Macaca fascicularis NOVA1 – RNA-binding protein Nova-1

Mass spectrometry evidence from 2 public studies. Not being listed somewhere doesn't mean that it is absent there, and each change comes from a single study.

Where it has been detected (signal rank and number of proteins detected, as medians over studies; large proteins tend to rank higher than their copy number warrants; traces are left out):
* cerebral cortex: #2200 of 5300 (1 study)
* spinal cord: #2300 of 5200 (1 study)

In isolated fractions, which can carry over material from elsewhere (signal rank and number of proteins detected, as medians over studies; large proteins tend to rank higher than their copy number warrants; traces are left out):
* cerebral cortex, synaptosomes: #2200 of 7900 (1 study)